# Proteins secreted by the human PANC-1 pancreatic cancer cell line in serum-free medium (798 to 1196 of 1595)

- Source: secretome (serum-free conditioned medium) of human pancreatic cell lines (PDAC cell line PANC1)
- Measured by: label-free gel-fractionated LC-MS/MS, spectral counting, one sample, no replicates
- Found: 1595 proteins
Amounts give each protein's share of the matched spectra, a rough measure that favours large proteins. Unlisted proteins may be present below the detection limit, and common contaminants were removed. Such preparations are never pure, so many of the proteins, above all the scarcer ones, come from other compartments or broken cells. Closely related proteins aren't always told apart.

symbol	share (%)	known location
RPL27	0.024	cytoplasm and cytosol
XRCC6	0.024	nucleus and chromosome
RAB23	0.024	cell membrane and cytoplasm
VPS28	0.024	cell membrane and late endosome membrane
RALB	0.024	cell membrane and midbody
CD46	0.024	cytoplasmic vesicle and secretory vesicle
PPIL1	0.024	nucleus
SEC22B	0.024	endoplasmic reticulum and Golgi
PPT1	0.024	lysosome and secreted
PSMB9	0.024	cytoplasm and nucleus
SHH/IHH	0.024	endoplasmic reticulum and Golgi
HSPA13	0.024	microsome and endoplasmic reticulum
DYNC1I2	0.024	cytoplasm and cytoskeleton
BPNT1	0.024	
GLRX3	0.024	cytoplasm and cytosol
ALDH9A1	0.024	cytoplasm and cytosol
HNRNPA3	0.024	nucleus
KHSRP	0.024	nucleus and cytoplasm
BLMH	0.024	cytoplasm and cytoplasmic granule
HGFAC	0.024	secreted
GUSB	0.024	lysosome
FHL2	0.024	cytoplasm and nucleus
PHGDH	0.024	
SEC23A	0.024	cytoplasmic vesicle and copii-coated vesicle membrane
ESD	0.024	cytoplasm and cytoplasmic vesicle
DBN1	0.024	cytoplasm and cell projection
PRKAR1A/PRKAR1B	0.024	cell membrane
NSFL1C	0.021	nucleus and Golgi
FUBP1	0.021	nucleus
LXN	0.021	cytoplasm
SUMO2	0.021	nucleus and pml body
FLOT2	0.021	cell membrane and membrane
KIF5B/KIF5C/KIF5A	0.021	cytoplasm and cytoskeleton
S100A9	0.021	secreted and cytoplasm
PKP1	0.021	cell junction and desmosome
FLOT1	0.021	cell membrane and endosome
EIF4B	0.021	
RAB5C	0.021	cell membrane and early endosome membrane
CBX3	0.021	nucleus
ATP6AP1	0.021	endoplasmic reticulum and cytoplasmic vesicle
ERH	0.021	nucleus
AGR2	0.021	secreted and endoplasmic reticulum
RPS3	0.021	cytoplasm and nucleus
SRI	0.021	cytoplasm and sarcoplasmic reticulum membrane
ICAM5	0.021	membrane
H2BC13/H2BC14/H2BC15/…	0.021	nucleus and chromosome
CLTA	0.021	cytoplasmic vesicle membrane and membrane
EIF2S1	0.021	cytoplasm and stress granule
P3H1	0.021	endoplasmic reticulum and secreted
ETF1	0.021	cytoplasm
GNA11	0.021	cell membrane and cytoplasm
PSMD1	0.021	
DTYMK	0.021	
TGFB1	0.021	secreted and extracellular space
HNRNPAB	0.021	nucleus and cytoplasm
PRDX3	0.021	mitochondrion and cytoplasm
FSTL3	0.021	secreted and nucleus
EIF4H	0.021	cytoplasm and perinuclear region
IDE	0.021	cytoplasm and cytosol
USP24	0.021	
ACP1	0.021	cytoplasm
DENR	0.021	cytoplasm
ANXA4	0.021	zymogen granule membrane
THBS4	0.021	endoplasmic reticulum and sarcoplasmic reticulum
PYCARD	0.021	cytoplasm and inflammasome
TFG	0.021	endoplasmic reticulum
GNPTG	0.021	secreted and Golgi
DCBLD1	0.021	membrane
LRP6	0.021	cell membrane and endoplasmic reticulum
CNN2	0.021	
PFN2	0.021	cytoplasm and cytoskeleton
MANF	0.021	secreted and endoplasmic reticulum
DCTPP1	0.021	mitochondrion and nucleus
ARL3	0.021	Golgi and cytoplasm
COPB1	0.021	cytoplasm and Golgi
CNBP	0.021	nucleus and cytoplasm
PSMC5	0.021	cytoplasm and nucleus
HNRNPH1	0.021	nucleus and nucleoplasm
GNS	0.021	lysosome
DST/PLVAP	0.021	cytoplasm and cytoskeleton
TXNDC12	0.021	endoplasmic reticulum
TSPAN4	0.021	cell membrane
RAB5B	0.021	cell membrane and early endosome membrane
DNAJC13	0.021	early endosome and early endosome membrane
ASPH	0.021	endoplasmic reticulum and sarcoplasmic reticulum membrane
RTRAF	0.021	nucleus and cytoplasm
NACA/NACA4P	0.021	cytoplasm and nucleus
CMBL	0.021	cytoplasm and cytosol
MMP7	0.021	secreted and extracellular space
RPS18	0.021	cytoplasm
ISYNA1	0.021	cytoplasm
ZG16B	0.021	secreted and cytoplasm
RBBP4	0.021	nucleus and chromosome
ARF6	0.021	cytoplasm and cytosol
RPS11	0.021	cytoplasm and nucleus
COPE	0.021	cytoplasm and Golgi
BOLA2	0.021	cytoplasm and nucleus
METRNL	0.021	secreted
ACP7	0.021	secreted
PLAC8	0.021	
RSU1	0.021	
SLC38A10	0.021	membrane
S100A16	0.018	nucleus and nucleolus
COPG1	0.018	cytoplasm and Golgi
DPP9	0.018	cytoplasm and cytosol
FKBP2	0.018	endoplasmic reticulum
RBM8A	0.018	nucleus and cytoplasm
AFM	0.018	secreted
PLXND1	0.018	cell membrane and cell projection
PSMD9	0.018	
UBL4A	0.018	cytoplasm and cytosol
VAMP3/VAMP2/VAMP1	0.018	early endosome membrane and recycling endosome membrane
MICB	0.018	cell membrane
SERPINH1	0.018	endoplasmic reticulum
MARCKS	0.018	cell membrane and cytoplasm
PSMD12	0.018	
CDH1	0.018	cell junction and adherens junction
SF3A1	0.018	nucleus
EFNA5	0.018	cell membrane and membrane
CTPS1	0.018	cytoplasm and cytosol
ANGPTL4	0.018	secreted and extracellular space
CHST3	0.018	Golgi
CCL2/CCL13	0.018	secreted
PPIH	0.018	nucleus and cytoplasm
RPS7	0.018	cytoplasm and cytoskeleton
ADI1	0.018	cytoplasm and nucleus
EIF5	0.018	cytoplasm
P0DOX7	0.018	secreted and cell membrane
LMNB2	0.018	nucleus
COPS2	0.018	cytoplasm and nucleus
TRHDE	0.018	membrane
LARS1	0.018	cytoplasm
ACYP1	0.018	
PACSIN2	0.018	cytoplasm and cytoskeleton
B3GAT3/ZBTB32/LZTS2	0.018	Golgi
SDC2	0.018	membrane
CUTC	0.018	cytoplasm and nucleus
COL14A1/MGA	0.018	secreted and extracellular space
PYM1	0.018	cytoplasm and nucleus
UFC1	0.018	
GM2A	0.018	lysosome
PTPN11	0.018	cytoplasm and nucleus
RPS28	0.018	cytoplasm and cytosol
TNC	0.018	secreted and extracellular space
DNASE2	0.018	lysosome
EDF1	0.018	cytoplasm and nucleus
EML4	0.018	cytoplasm and cytoskeleton
ULBP3/ULBP1	0.018	cell membrane
MOB1A/MOB1B	0.018	
ZNRD2	0.018	cytoplasm
RALA	0.018	cell membrane and cleavage furrow
RAP2B/RAP2A	0.018	recycling endosome membrane
DYNLL2	0.018	cytoplasm and cytoskeleton
GCNT2	0.018	Golgi
COL6A3	0.018	secreted and extracellular space
ADGRL2	0.018	postsynaptic cell membrane
ITGA5	0.018	cell membrane and cell junction
PDAP1	0.018	
ENOPH1	0.018	cytoplasm and nucleus
RAB34	0.018	cytoplasm and Golgi
EEA1	0.018	cytoplasm and early endosome membrane
RPS3A	0.018	cytoplasm and nucleus
SH3BGRL3	0.018	cytoplasm and cytosol
ASL	0.018	
PHPT1	0.018	cytoplasm
NUDT1	0.018	cytoplasm and cytosol
NBL1	0.018	secreted
PSMC4	0.018	cytoplasm and nucleus
HNRNPL	0.018	nucleus and nucleoplasm
IFITM3	0.018	cell membrane and late endosome membrane
NQO2	0.018	cytoplasm
FERMT2	0.018	cytoplasm and cell cortex
BZW2	0.018	cytoplasm
DIAPH1/MYO18B	0.018	cell membrane and cell projection
ACE	0.018	cell membrane and cytoplasm
PPIC	0.018	cytoplasm
CUTA	0.018	
PLBD2	0.018	lysosome
FAH	0.018	
SNX3	0.018	early endosome and cytoplasmic vesicle
ECHS1	0.018	mitochondrion
PPCS	0.018	
ADA	0.018	cell membrane and cell junction
RPS16	0.018	cytoplasm and nucleus
DNPEP	0.018	cytoplasm
IDI1/IDI2	0.018	peroxisome
RAB21	0.018	endoplasmic reticulum and Golgi
RPS5	0.018	cytoplasm and nucleus
NT5DC1	0.018	
PTPA	0.018	cytoplasm and nucleus
S100A8	0.018	secreted and cytoplasm
EIF3G	0.018	cytoplasm and nucleus
PSMD4/PIPSL	0.016	
ROCK2	0.016	cytoplasm and cell membrane
DNAJC8	0.016	nucleus
U2AF2	0.016	nucleus
PSPH	0.016	cytoplasm and cytosol
SERPING1	0.016	secreted
CGREF1	0.016	secreted
SNX12	0.016	membrane
KPNA4	0.016	cytoplasm and nucleus
RMDN1	0.016	cytoplasm and cytoskeleton
ADAM15	0.016	endomembrane system and cell junction
LCP1	0.016	cytoplasm and cytoskeleton
FBXO2	0.016	cytoplasm and microsome membrane
HEBP2	0.016	cytoplasm and mitochondrion
S100A13	0.016	cytoplasm and secreted
PDCD5	0.016	
RNASET2	0.016	secreted and lysosome
VPS29	0.016	cytoplasm and membrane
SCP2	0.016	peroxisome and cytoplasm
PPP5C	0.016	nucleus and cytoplasm
ADSS2	0.016	cytoplasm and mitochondrion
DCTN1	0.016	cytoplasm and cytoskeleton
GSPT1/GSPT2	0.016	
PSMC2	0.016	cytoplasm
CAVIN1	0.016	membrane and caveola
RPS12	0.016	cytoplasm and nucleus
DARS1	0.016	cytoplasm and cytosol
PPP2CA	0.016	cytoplasm and nucleus
CNOT1	0.016	cytoplasm and p-body
SMC3	0.016	nucleus and chromosome
PGM3	0.016	
HSP90AB2P	0.016	cytoplasm
IMPDH2	0.016	cytoplasm and nucleus
ZYX	0.016	cytoplasm and cytoskeleton
BAG3	0.016	nucleus and cytoplasm
JPT1	0.016	nucleus and cytoplasm
NENF	0.016	secreted and extracellular space
UGDH	0.016	
PIN4	0.016	nucleus and nucleolus
OGA	0.016	nucleus and cytoplasm
FSTL1	0.016	secreted
UBE2V2	0.016	
GOT2	0.016	mitochondrion and cell membrane
RAB1B/RAB1C	0.016	cytoplasm and membrane
CD47	0.016	cell membrane
NAGK	0.016	
ZDHHC5	0.016	cell membrane and synapse
ANTXR1	0.016	cell membrane and cell projection
PPP1R14A	0.016	cytoplasm
ARHGAP1	0.016	cytoplasm
SRSF1	0.016	cytoplasm and nucleus
CLDN4/CLDN9/CLDN6	0.016	cell junction and tight junction
CD276	0.016	membrane
NRDC	0.016	mitochondrion and cell projection
GNG5	0.016	cell membrane
RTN4R	0.016	cell membrane and membrane raft
EFNB1	0.016	cell membrane and membrane raft
ACSL4	0.016	mitochondrion and peroxisome
AIFM1	0.016	mitochondrion and cytoplasm
UBA2	0.016	cytoplasm and nucleus
POSTN	0.016	Golgi and secreted
DCUN1D1	0.016	nucleus and cytoplasm
CLEC3B	0.016	secreted
NAA50	0.016	cytoplasm and nucleus
VAPA	0.016	endoplasmic reticulum and cell membrane
RPS25	0.016	cytoplasm
ECI1	0.016	mitochondrion
RPL22/RPL22L1	0.016	cytoplasm
LYPLA1	0.016	cytoplasm and cell membrane
NUDT3	0.016	cytoplasm and nucleus
LIPH	0.016	secreted and cell membrane
GNAI3	0.016	cytoplasm and cell membrane
NHERF2	0.016	endomembrane system and nucleus
METRN	0.016	secreted
ALDH1A3	0.016	cytoplasm
CS	0.016	mitochondrion
GSTK1	0.016	peroxisome
ANO6	0.016	cell membrane
MPZL1	0.016	membrane
ILF2	0.016	nucleus and nucleolus
ARPC5	0.016	cytoplasm and cytoskeleton
TUBB3	0.016	cytoplasm and cytoskeleton
EXT1	0.016	Golgi and endoplasmic reticulum
RPL7A	0.016	cytoplasm
OSMR	0.016	membrane
CYCS	0.016	mitochondrion
SRM	0.016	
HTRA1	0.016	cell membrane and secreted
ISOC1	0.016	
DCTD	0.016	
PDXK	0.016	cytoplasm and cytosol
TXNL1	0.016	cytoplasm and nucleus
PRPF8	0.016	nucleus
THBS2	0.016	
PSMD11	0.016	nucleus and cytoplasm
GMFB	0.016	
EIF4A3	0.016	nucleus and cytoplasm
SUPT5H	0.016	nucleus
EIF4G2	0.016	
TYMP	0.016	
EIF3J	0.016	cytoplasm
GPS1	0.016	cytoplasm and nucleus
LYPLAL1	0.016	cytoplasm and cytosol
GNPNAT1	0.016	Golgi and endosome membrane
MGAT4B	0.016	Golgi
CUL4B	0.016	cytoplasm and nucleus
CLTB	0.016	cytoplasmic vesicle membrane and membrane
PREP	0.016	cytoplasm
COL3A1	0.016	secreted and extracellular space
ACAA2	0.016	mitochondrion
DPYSL3	0.013	cytoplasm and cell projection
EHD4	0.013	early endosome membrane and recycling endosome membrane
SECTM1	0.013	cell membrane and secreted
SEPTIN10	0.013	cytoplasm and cytoskeleton
NIT1	0.013	mitochondrion and cytoplasm
PHF5A	0.013	nucleus
VAMP7	0.013	cytoplasmic vesicle and secretory vesicle membrane
UAP1	0.013	cytoplasm and cytosol
QPCT	0.013	secreted
SUMO1	0.013	nucleus and cytoplasm
TSPAN15	0.013	cell membrane and late endosome membrane
PTRHD1	0.013	
RPS21	0.013	cytoplasm and cytosol
WDR77	0.013	nucleus and cytoplasm
SNRPD3	0.013	cytoplasm and cytosol
PLOD2	0.013	rough endoplasmic reticulum membrane
LYZ	0.013	secreted
SMAD3	0.013	cytoplasm and nucleus
PEA15	0.013	cytoplasm
PCBP2/PCBP3	0.013	nucleus and cytoplasm
ACO1/PDE2A	0.013	cytoplasm and cytosol
ENG	0.013	cell membrane
COPS4	0.013	cytoplasm and nucleus
SNRPE	0.013	cytoplasm and cytosol
HDLBP	0.013	cytoplasm and nucleus
HNRNPR	0.013	nucleus and microsome
RTN4	0.013	endoplasmic reticulum and cell membrane
EXT2	0.013	Golgi and endoplasmic reticulum
AKR7A2	0.013	mitochondrion and Golgi
AP1G1	0.013	Golgi and cytoplasmic vesicle
HMGA2	0.013	nucleus
RBX1	0.013	cytoplasm and nucleus
SNRPA	0.013	nucleus
CTNNB1	0.013	cytoplasm and nucleus
PRSS1	0.013	secreted and extracellular space
BAG2	0.013	
GCLM	0.013	
MAN1B1/ZNF862	0.013	endoplasmic reticulum
SDF2	0.013	secreted
PAFAH1B2	0.013	cytoplasm
SEC24C	0.013	cytoplasmic vesicle and copii-coated vesicle membrane
PSMG2	0.013	nucleus
LRRC59	0.013	microsome membrane and endoplasmic reticulum
PSMD6	0.013	
PPP3CA/PPP3CC	0.013	cytoplasm and cell membrane
GBE1	0.013	
GIMAP4/GIMAP6	0.013	cytoplasm and cytosol
GFUS	0.013	
HSPBP1	0.013	
BUB3	0.013	nucleus and chromosome
GOLGA7/GOLGA7B	0.013	Golgi
CA8	0.013	
EIF3K	0.013	nucleus and cytoplasm
COL5A1	0.013	secreted and extracellular space
QNG1	0.013	
EIF3M	0.013	cytoplasm
SLC7A1	0.013	cell membrane
COPS3	0.013	cytoplasm and nucleus
PSMD5	0.013	
SNX6/SNX32	0.013	early endosome and early endosome membrane
HSD17B10	0.013	mitochondrion
DCPS	0.013	cytoplasm and nucleus
ELAVL1/ELAVL2/ELAVL4	0.013	cytoplasm and nucleus
MYADM	0.013	membrane
IL18	0.013	cytoplasm and cytosol
MAMDC2	0.013	secreted and extracellular space
PSMC3	0.013	cytoplasm and nucleus
BROX	0.013	nucleus
CNP	0.013	membrane and melanosome
DDX1	0.013	nucleus and cytoplasm
BANF1	0.013	nucleus and chromosome
PSMD8	0.013	
RPS10/RPS10P5	0.013	cytoplasm and nucleus
GSR	0.013	mitochondrion and cytoplasm
DDR1	0.013	cell membrane and secreted
CRK	0.013	cytoplasm and cell membrane
PROS1	0.013	secreted
ADPRS	0.013	nucleus and cytoplasm
NT5C	0.013	cytoplasm
RPS13	0.013	cytoplasm and nucleus
QDPR	0.013	
SRSF3	0.013	nucleus and cytoplasm
MAPK1	0.013	cytoplasm and cytoskeleton
AP2M1	0.013	cell membrane and membrane
SHTN1	0.013	perikaryon and cell projection
PFDN5	0.013	nucleus and cytoplasm
PSMD10	0.013	cytoplasm and nucleus
HIKESHI	0.013	cytoplasm and cytosol
NF2	0.013	cell projection and filopodium membrane
TES	0.013	cytoplasm and cell junction
JAKMIP3	0.013	Golgi
COL1A2	0.013	secreted and extracellular space
UCHL1	0.013	cytoplasm and endoplasmic reticulum
PLTP	0.013	secreted and nucleus
IPO9	0.013	cytoplasm and nucleus
ADM	0.013	secreted
MAN2B2	0.013	secreted